== PPP6R1 Protein phosphatase 6 regulatory subunit 1, Sus scrofa ==

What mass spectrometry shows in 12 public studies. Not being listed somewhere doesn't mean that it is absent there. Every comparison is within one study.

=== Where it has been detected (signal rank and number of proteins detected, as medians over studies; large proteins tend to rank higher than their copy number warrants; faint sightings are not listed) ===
peripheral blood mononuclear cells [#900 of 2800 (1 study)]
ileum [#1600 of 3300 (1 study)]
lung [#2100 of 4600 (1 study)]
jejunum [#1900 of 3500 (1 study)]
lung upper lobe [#1900 of 2900 (1 study)]
proximal colon [#2000 of 3500 (1 study)]
lung [#2700 of 6100 (1 study)]
endometrium [#2500 of 5100 (1 study)]
anterior pituitary cells [#2900 of 6400 (1 study)]
granulosa cells [#2400 of 4300 (1 study)]
lung lower lobe [#2100 of 3200 (1 study)]
distal colon [#2200 of 3200 (1 study)]
cecum [#2400 of 3500 (1 study)]
pancreatic ductal organoids [#3800 of 8300 (1 study)]
longissimus dorsi muscle [#3200 of 5100 (1 study)]
liver [#3500 of 5600 (1 study)]
pancreas [#4300 of 6900 (1 study)]